PP_2887 (Catalase-related peroxidase), Pseudomonas putida

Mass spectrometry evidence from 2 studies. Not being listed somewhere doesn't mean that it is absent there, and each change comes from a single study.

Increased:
- 24 h vs 8 h in deepwell plates [Pseudomonas putida KT2440 engineered strain 2595]: quantified only in deepwell 24 h (n=3)
- 48 h vs 8 h in deepwell plates [Pseudomonas putida KT2440 engineered strain 2595]: quantified only in deepwell 48 h (n=3)
- 24 h vs 8 h in tubes [Pseudomonas putida KT2440 engineered strain 2595]: quantified only in tube 24 h (n=3)
- 48 h vs 8 h in tubes [Pseudomonas putida KT2440 engineered strain 2595]: quantified only in tube 48 h (n=3)

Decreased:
- isoprenol vs no isoprenol [Pseudomonas putida KT2440 strain HGL0640 cultured in M9 glucose medium]: 2.6x (n=3)